## Equus caballus PTMS, Parathymosin

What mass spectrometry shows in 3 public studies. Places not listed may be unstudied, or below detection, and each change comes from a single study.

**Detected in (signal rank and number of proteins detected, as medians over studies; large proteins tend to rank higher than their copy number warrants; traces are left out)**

articular cartilage  no. 1200 of 3000 (1 study)
left ventricle  no. 1700 of 2700 (1 study)
superficial digital flexor tendon  no. 2200 of 4600 (1 study)
right atrium  no. 1800 of 3000 (1 study)
left atrium  no. 1900 of 3100 (1 study)
common digital extensor tendon  no. 2100 of 3800 (1 study)
deep digital flexor tendon  no. 2200 of 3900 (1 study)